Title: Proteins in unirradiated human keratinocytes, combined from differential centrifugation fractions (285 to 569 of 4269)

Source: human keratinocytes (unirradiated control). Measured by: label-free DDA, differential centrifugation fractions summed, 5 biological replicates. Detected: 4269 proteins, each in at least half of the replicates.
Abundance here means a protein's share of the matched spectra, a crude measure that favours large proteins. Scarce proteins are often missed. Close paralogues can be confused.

rank	gene	protein id	name	amount (ppm)
285	PGAM2/PGAM1/PGAM4	P15259	Phosphoglycerate mutase 2	790
286	UBB/UBC/RPS27A	P0CG47	Polyubiquitin-B	790
287	CTNNB1	P35222	Catenin beta-1	790
288	RUVBL2	Q9Y230	RuvB-like 2	780
289	CAND2/CAND1	O75155	Cullin-associated NEDD8-dissociated protein 2	780
290	CAVIN1	Q6NZI2	Caveolae-associated protein 1	780
291	PRPF19	Q9UMS4	Pre-mRNA-processing factor 19	780
292	RAB14	P61106	Ras-related protein Rab-14	770
293	RPL7	P18124	Large ribosomal subunit protein uL30	770
294	RARS1	P54136	Arginine--tRNA ligase, cytoplasmic	770
295	ALCAM	Q13740	CD166 antigen	770
296	DARS1	P14868	Aspartate--tRNA ligase, cytoplasmic	770
297	HNRNPUL2	Q1KMD3	Heterogeneous nuclear ribonucleoprotein U-like protein 2	770
298	IPO5/RANBP6	O00410	Importin-5	770
299	MAPRE1	Q15691	Microtubule-associated protein RP/EB family member 1	760
300	RTCB	Q9Y3I0	RNA-splicing ligase RtcB homolog	760
301	RPL13	P26373	Large ribosomal subunit protein eL13	760
302	HNRNPF	P52597	Heterogeneous nuclear ribonucleoprotein F	760
303	RPL12	P30050	Large ribosomal subunit protein uL11	760
304	KHSRP	Q92945	Far upstream element-binding protein 2	760
305	IDH1	O75874	Isocitrate dehydrogenase [NADP] cytoplasmic	750
306	AP2B1	P63010	AP-2 complex subunit beta	750
307	RPS6	P62753	Small ribosomal subunit protein eS6	750
308	TNNC2/CALM1/CALM2/…	P02585	Troponin C, skeletal muscle	750
309	FKBP4	Q02790	Peptidyl-prolyl cis-trans isomerase FKBP4	750
310	TJP1	Q07157	Tight junction protein 1	740
311	H1-5	P16401	Histone H1.5	730
312	SET	Q01105	Protein SET	730
313	CAD	P27708	Multifunctional protein CAD	730
314	ACTN1/ACTN2	P12814	Alpha-actinin-1	730
315	SF3B3	Q15393	Splicing factor 3B subunit 3	720
316	TNFAIP2	Q03169	Tumor necrosis factor alpha-induced protein 2	720
317	PYGL	P06737	Glycogen phosphorylase, liver form	710
318	RPS10/RPS10P5	P46783	Small ribosomal subunit protein eS10	710
319	COPE	O14579	Coatomer subunit epsilon	700
320	CNP	P09543	2',3'-cyclic-nucleotide 3'-phosphodiesterase	700
321	PPA1	Q15181	Inorganic pyrophosphatase	700
322	CPNE3/CPNE8/CPNE9/…	O75131	Copine-3	700
323	RHOQ/RAC3/RAC1/…	P17081	Rho-related GTP-binding protein RhoQ	700
324	KPNB1	Q14974	Importin subunit beta-1	690
325	COPB2	P35606	Coatomer subunit beta'	690
326	COX4I1	P13073	Cytochrome c oxidase subunit 4 isoform 1, mitochondrial	690
327	PEBP1	P30086	Phosphatidylethanolamine-binding protein 1	690
328	PYGB	P11216	Glycogen phosphorylase, brain form	690
329	EEF1B2	P24534	Elongation factor 1-beta	690
330	TXN	P10599	Thioredoxin	690
331	DNM2/DNM1/DNM3	P50570	Dynamin-2	690
332	TARS1	P26639	Threonine--tRNA ligase 1, cytoplasmic	680
333	AARS1	P49588	Alanine--tRNA ligase, cytoplasmic	680
334	ACLY	P53396	ATP-citrate synthase	680
335	HYOU1	Q9Y4L1	Hypoxia up-regulated protein 1	680
336	TES	Q9UGI8	Testin	680
337	PKP1	Q13835	Plakophilin-1	680
338	ADAM10	O14672	Disintegrin and metalloproteinase domain-containing protein 10	680
339	LMNB2	Q03252	Lamin-B2	670
340	FAM120A2P/FAM120A	Q5T035	Putative uncharacterized protein FAM120A2P	670
341	HNRNPH1	P31943	Heterogeneous nuclear ribonucleoprotein H	670
342	RPS7	P62081	Small ribosomal subunit protein eS7	670
343	FUBP1	Q96AE4	Far upstream element-binding protein 1	670
344	ACAT1	P24752	Acetyl-CoA acetyltransferase, mitochondrial	660
345	PSMA6	P60900	Proteasome subunit alpha type-6	660
346	HK1/HK3/HKDC1	P19367	Hexokinase-1	660
347	ETFA	P13804	Electron transfer flavoprotein subunit alpha, mitochondrial	660
348	DDX5	P17844	Probable ATP-dependent RNA helicase DDX5	660
349	G6PD	P11413	Glucose-6-phosphate 1-dehydrogenase	660
350	CRYBG1	Q9Y4K1	Beta/gamma crystallin domain-containing protein 1	660
351	NARS1	O43776	Asparagine--tRNA ligase, cytoplasmic	660
352	ILF2	Q12905	Interleukin enhancer-binding factor 2	660
353	PHB2	Q99623	Prohibitin-2	650
354	ACTR2	P61160	Actin-related protein 2	650
355	TPR	P12270	Nucleoprotein TPR	650
356	S100A16	Q96FQ6	Protein S100-A16	650
357	PSMC5	P62195	26S proteasome regulatory subunit 8	650
358	FUBP3	Q96I24	Far upstream element-binding protein 3	650
359	ITGA3	P26006	Integrin alpha-3	650
360	FARSA	Q9Y285	Phenylalanine--tRNA ligase alpha subunit	650
361	RPL23A	P62750	Large ribosomal subunit protein uL23	650
362	ACTA2/ACTG2/ACTC1/…	P62736	Actin, aortic smooth muscle	650
363	CAPN2	P17655	Calpain-2 catalytic subunit	650
364	EHD4	Q9H223	EH domain-containing protein 4	650
365	EIF3B	P55884	Eukaryotic translation initiation factor 3 subunit B	640
366	RPL10A	P62906	Large ribosomal subunit protein uL1	640
367	FH	P07954	Fumarate hydratase, mitochondrial	640
368	PGD	P52209	6-phosphogluconate dehydrogenase, decarboxylating	640
369	HSPA4	P34932	Heat shock 70 kDa protein 4	640
370	XPO1	O14980	Exportin-1	640
371	ACO2	Q99798	Aconitate hydratase, mitochondrial	640
372	EPS8L2	Q9H6S3	Epidermal growth factor receptor kinase substrate 8-like protein 2	640
373	CORO1B	Q9BR76	Coronin-1B	640
374	EIF3L	Q9Y262	Eukaryotic translation initiation factor 3 subunit L	630
375	YWHAQ	P27348	14-3-3 protein theta	630
376	EIF3I	Q13347	Eukaryotic translation initiation factor 3 subunit I	630
377	CRIP2	P52943	Cysteine-rich protein 2	630
378	ATIC	P31939	Bifunctional purine biosynthesis protein ATIC	630
379	RPS14	P62263	Small ribosomal subunit protein uS11	630
380	AK2	P54819	Adenylate kinase 2, mitochondrial	630
381	F11R	Q9Y624	Junctional adhesion molecule A	630
382	TRIP6	Q15654	Thyroid receptor-interacting protein 6	630
383	S100A11	P31949	Protein S100-A11	620
384	H1-3	P16402	Histone H1.3	620
385	RPL10	P27635	Large ribosomal subunit protein uL16	620
386	SF3B2	Q13435	Splicing factor 3B subunit 2	620
387	OTUB1	Q96FW1	Ubiquitin thioesterase OTUB1	620
388	NDUFS1	P28331	NADH-ubiquinone oxidoreductase 75 kDa subunit, mitochondrial	610
389	ATP6V1A	P38606	V-type proton ATPase catalytic subunit A	610
390	ANXA8	P13928	Annexin A8	610
391	APEX1	P27695	DNA repair nuclease/redox regulator APEX1	610
392	MISP	Q8IVT2	Mitotic interactor and substrate of PLK1	610
393	PACSIN3	Q9UKS6	Protein kinase C and casein kinase substrate in neurons protein 3	610
394	RPS19	P39019	Small ribosomal subunit protein eS19	610
395	LGALS3	P17931	Galectin-3	610
396	RPL18A	Q02543	Large ribosomal subunit protein eL20	600
397	RPS15A	P62244	Small ribosomal subunit protein uS8	600
398	PSMC6	P62333	26S proteasome regulatory subunit 10B	600
399	GSTK1	Q9Y2Q3	Glutathione S-transferase kappa 1	600
400	TPT1/TPT1P8	P13693	Translationally-controlled tumor protein	600
401	TFRC	P02786	Transferrin receptor protein 1	600
402	PSMC2	P35998	26S proteasome regulatory subunit 7	600
403	RPL11	P62913	Large ribosomal subunit protein uL5	600
404	SQOR	Q9Y6N5	Sulfide:quinone oxidoreductase, mitochondrial	600
405	GARS1	P41250	Glycine--tRNA ligase	590
406	CACYBP	Q9HB71	Calcyclin-binding protein	590
407	EEA1	Q15075	Early endosome antigen 1	590
408	OGDH/OGDHL	Q02218	2-oxoglutarate dehydrogenase complex component E1	590
409	PDIA6	Q15084	Protein disulfide-isomerase A6	590
410	BAIAP2	Q9UQB8	BAR/IMD domain-containing adapter protein 2	590
411	PARK7	Q99497	Parkinson disease protein 7	590
412	GMPS	P49915	GMP synthase [glutamine-hydrolyzing]	580
413	EIF2A	Q9BY44	Eukaryotic translation initiation factor 2A	580
414	RAN	P62826	GTP-binding nuclear protein Ran	580
415	GART	P22102	Trifunctional purine biosynthetic protein adenosine-3	580
416	PRXL2A	Q9BRX8	Peroxiredoxin-like 2A	580
417	ANXA4	P09525	Annexin A4	580
418	PAK3/PAK1/PAK2	O75914	Serine/threonine-protein kinase PAK 3	580
419	AIFM1	O95831	Apoptosis-inducing factor 1, mitochondrial	580
420	SERPINB2	P05120	Plasminogen activator inhibitor 2	580
421	MYO6	Q9UM54	Unconventional myosin-VI	580
422	LMNB1	P20700	Lamin-B1	580
423	CCAR2	Q8N163	Cell cycle and apoptosis regulator protein 2	580
424	AHCY	P23526	Adenosylhomocysteinase	570
425	OPA1	O60313	Dynamin-like GTPase OPA1, mitochondrial	570
426	DNM1L	O00429	Dynamin-1-like protein	570
427	RPL26	P61254	Large ribosomal subunit protein uL24	570
428	CORO6/CORO1C	Q6QEF8	Coronin-6	570
429	ZC3HAV1	Q7Z2W4	Zinc finger CCCH-type antiviral protein 1	560
430	HNRNPDL	O14979	Heterogeneous nuclear ribonucleoprotein D-like	560
431	PSMD2	Q13200	26S proteasome non-ATPase regulatory subunit 2	560
432	ACADVL	P49748	Very long-chain specific acyl-CoA dehydrogenase, mitochondrial	560
433	PSME2	Q9UL46	Proteasome activator complex subunit 2	560
434	CAPRIN1	Q14444	Caprin-1	560
435	H2BC17/H2BC3/H2BC5/…	P23527	Histone H2B type 1-O	560
436	UQCRC2	P22695	Cytochrome b-c1 complex subunit 2, mitochondrial	560
437	ATAD3A	Q9NVI7	ATPase family AAA domain-containing protein 3A	560
438	NME2	P22392	Nucleoside diphosphate kinase B	560
439	PSMD1	Q99460	26S proteasome non-ATPase regulatory subunit 1	550
440	PFKP	Q01813	ATP-dependent 6-phosphofructokinase, platelet type	550
441	FLOT1	O75955	Flotillin-1	550
442	EIF5B	O60841	Eukaryotic translation initiation factor 5B	550
443	ATP5PO	P48047	ATP synthase peripheral stalk subunit OSCP, mitochondrial	550
444	LUC7L2	Q9Y383	Putative RNA-binding protein Luc7-like 2	550
445	PRDX6	P30041	Peroxiredoxin-6	550
446	CAPG	P40121	Macrophage-capping protein	550
447	NDUFV1	P49821	NADH dehydrogenase [ubiquinone] flavoprotein 1, mitochondrial	550
448	VPS35	Q96QK1	Vacuolar protein sorting-associated protein 35	550
449	STAT3	P40763	Signal transducer and activator of transcription 3	550
450	RBMX/RBMXL3/RBMXL1	P38159	RNA-binding motif protein, X chromosome	540
451	HSD17B10	Q99714	3-hydroxyacyl-CoA dehydrogenase type-2	540
452	WARS1	P23381	Tryptophan--tRNA ligase, cytoplasmic	540
453	PTK7	Q13308	Inactive tyrosine-protein kinase 7	540
454	RTRAF	Q9Y224	RNA transcription, translation and transport factor protein	540
455	MAP4	P27816	Microtubule-associated protein 4	540
456	VAPB	O95292	Vesicle-associated membrane protein-associated protein B/C	540
457	CYFIP1	Q7L576	Cytoplasmic FMR1-interacting protein 1	540
458	COX5B	P10606	Cytochrome c oxidase subunit 5B, mitochondrial	540
459	ARF1	P84077	ADP-ribosylation factor 1	540
460	TXNDC5	Q8NBS9	Thioredoxin domain-containing protein 5	540
461	RPL30	P62888	Large ribosomal subunit protein eL30	530
462	SF3B1	O75533	Splicing factor 3B subunit 1	530
463	SEC16A	O15027	Protein transport protein Sec16A	530
464	UNC45A	Q9H3U1	Protein unc-45 homolog A	530
465	ERP44	Q9BS26	Endoplasmic reticulum resident protein 44	530
466	ETFB	P38117	Electron transfer flavoprotein subunit beta	530
467	AIMP1	Q12904	Aminoacyl tRNA synthase complex-interacting multifunctional protein 1	530
468	BUB3	O43684	Mitotic checkpoint protein BUB3	530
469	DBNL	Q9UJU6	Drebrin-like protein	530
470	AP2A1	O95782	AP-2 complex subunit alpha-1	520
471	RPS13	P62277	Small ribosomal subunit protein uS15	520
472	RPS18	P62269	Small ribosomal subunit protein uS13	520
473	PRKCSH	P14314	Glucosidase 2 subunit beta	520
474	SMC2	O95347	Structural maintenance of chromosomes protein 2	520
475	GNAS	P63092	Guanine nucleotide-binding protein G(s) subunit alpha isoforms short	520
476	TMED10	P49755	Transmembrane emp24 domain-containing protein 10	520
477	RPL32	P62910	Large ribosomal subunit protein eL32	520
478	ALDOC	P09972	Fructose-bisphosphate aldolase C	510
479	RPS20	P60866	Small ribosomal subunit protein uS10	510
480	SSB	P05455	Lupus La protein	510
481	PSMA7/PSMA8	O14818	Proteasome subunit alpha type-7	510
482	GNB3/GNB1	P16520	Guanine nucleotide-binding protein G(I)/G(S)/G(T) subunit beta-3	510
483	CKAP5	Q14008	Cytoskeleton-associated protein 5	510
484	ATP5PB	P24539	ATP synthase peripheral stalk subunit b, mitochondrial	510
485	SRSF1	Q07955	Serine/arginine-rich splicing factor 1	510
486	GSN	P06396	Gelsolin	510
487	YWHAG	P61981	14-3-3 protein gamma	510
488	TMPO	P42166	Lamina-associated polypeptide 2, isoform alpha	510
489	SHMT2	P34897	Serine hydroxymethyltransferase, mitochondrial	510
490	FKBP3	Q00688	Peptidyl-prolyl cis-trans isomerase FKBP3	510
491	RPL23	P62829	Large ribosomal subunit protein uL14	500
492	DDX6	P26196	Probable ATP-dependent RNA helicase DDX6	500
493	SCRIB	Q14160	Protein scribble homolog	500
494	RPL19	P84098	Large ribosomal subunit protein eL19	500
495	UGGT1	Q9NYU2	UDP-glucose:glycoprotein glucosyltransferase 1	500
496	CASK	O14936	Peripheral plasma membrane protein CASK	500
497	YBX1/YBX2	P67809	Y-box-binding protein 1	500
498	CDC42	P60953	Cell division control protein 42 homolog	500
499	LMAN1	P49257	Protein ERGIC-53	500
500	HDGF/HDGFL3	P51858	Hepatoma-derived growth factor	500
501	ERP29	P30040	Endoplasmic reticulum resident protein 29	500
502	ADIRF	Q15847	Adipogenesis regulatory factor	500
503	DNAJB1	P25685	DnaJ homolog subfamily B member 1	500
504	HNRNPA0	Q13151	Heterogeneous nuclear ribonucleoprotein A0	500
505	PSMC4	P43686	26S proteasome regulatory subunit 6B	500
506	NAP1L1	P55209	Nucleosome assembly protein 1-like 1	500
507	PSME1	Q06323	Proteasome activator complex subunit 1	490
508	CAV3/CAV1	P56539	Caveolin-3	490
509	RPL27	P61353	Large ribosomal subunit protein eL27	490
510	PSMC3	P17980	26S proteasome regulatory subunit 6A	490
511	RAB7A	P51149	Ras-related protein Rab-7a	490
512	NDUFS2	O75306	NADH dehydrogenase [ubiquinone] iron-sulfur protein 2, mitochondrial	490
513	MUC4	Q99102	Mucin-4	490
514	MCM3	P25205	DNA replication licensing factor MCM3	490
515	UBAP2L	Q14157	Ubiquitin-associated protein 2-like	490
516	IFI16/PYHIN1	Q16666	Gamma-interferon-inducible protein 16	490
517	TPP2	P29144	Tripeptidyl-peptidase 2	480
518	ECHS1	P30084	Enoyl-CoA hydratase, mitochondrial	480
519	DLD	P09622	Dihydrolipoyl dehydrogenase, mitochondrial	480
520	CRIP1	P50238	Cysteine-rich protein 1	480
521	RHOA	P61586	Transforming protein RhoA	480
522	THRAP3	Q9Y2W1	Thyroid hormone receptor-associated protein 3	480
523	ALDH3A2	P51648	Aldehyde dehydrogenase family 3 member A2	480
524	RPS17	P08708	Small ribosomal subunit protein eS17	480
525	USO1	O60763	General vesicular transport factor p115	480
526	NANS	Q9NR45	N-acetylneuraminate-9-phosphate synthase	480
527	RPLP1	P05386	Large ribosomal subunit protein P1	480
528	FUS	P35637	RNA-binding protein FUS	480
529	SLC25A6	P12236	ADP/ATP translocase 3	480
530	PSMA1	P25786	Proteasome subunit alpha type-1	480
531	EIF3E	P60228	Eukaryotic translation initiation factor 3 subunit E	480
532	RPS5	P46782	Small ribosomal subunit protein uS7	470
533	RALA	P11233	Ras-related protein Ral-A	470
534	AGPS	O00116	Alkyldihydroxyacetonephosphate synthase, peroxisomal	470
535	ATXN2L	Q8WWM7	Ataxin-2-like protein	470
536	STRAP	Q9Y3F4	Serine-threonine kinase receptor-associated protein	470
537	YWHAH	Q04917	14-3-3 protein eta	470
538	NEFH	P12036	Neurofilament heavy polypeptide	470
539	PAICS	P22234	Bifunctional phosphoribosylaminoimidazole carboxylase/phosphoribosylaminoimidazole succinocarboxamide synthetase	470
540	CNDP2	Q96KP4	Cytosolic non-specific dipeptidase	470
541	RDX	P35241	Radixin	470
542	C1QBP	Q07021	Complement component 1 Q subcomponent-binding protein, mitochondrial	470
543	RPS21	P63220	Small ribosomal subunit protein eS21	470
544	GNAI3	P08754	Guanine nucleotide-binding protein G(i) subunit alpha-3	460
545	CTSB	P07858	Cathepsin B	460
546	PCBP2	Q15366	Poly(rC)-binding protein 2	460
547	AGR2/AGR3	O95994	Anterior gradient protein 2 homolog	460
548	NPEPPS	P55786	Puromycin-sensitive aminopeptidase	460
549	RPL14	P50914	Large ribosomal subunit protein eL14	460
550	BSG	P35613	Basigin	460
551	GALNT2	Q10471	Polypeptide N-acetylgalactosaminyltransferase 2	460
552	ARHGAP1	Q07960	Rho GTPase-activating protein 1	460
553	RPL18	Q07020	Large ribosomal subunit protein eL18	460
554	ESYT1	Q9BSJ8	Extended synaptotagmin-1	450
555	HNRNPR	O43390	Heterogeneous nuclear ribonucleoprotein R	450
556	EIF2S2	P20042	Eukaryotic translation initiation factor 2 subunit 2	450
557	DDX19A/DDX25	Q9NUU7	ATP-dependent RNA helicase DDX19A	450
558	STAU1	O95793	Double-stranded RNA-binding protein Staufen homolog 1	450
559	APMAP	Q9HDC9	Adipocyte plasma membrane-associated protein	450
560	FERMT2/FERMT1	Q96AC1	Fermitin family homolog 2	450
561	PSMD11	O00231	26S proteasome non-ATPase regulatory subunit 11	450
562	GNAQ	P50148	Guanine nucleotide-binding protein G(q) subunit alpha	450
563	TRAP1	Q12931	Heat shock protein 75 kDa, mitochondrial	450
564	TALDO1	P37837	Transaldolase	450
565	QARS1	P47897	Glutamine--tRNA ligase	450
566	RPL15	P61313	Large ribosomal subunit protein eL15	450
567	LRRC59	Q96AG4	Leucine-rich repeat-containing protein 59	450
568	ATP5F1C	P36542	ATP synthase F(1) complex subunit gamma, mitochondrial	450
569	CSRP1	P21291	Cysteine and glycine-rich protein 1	440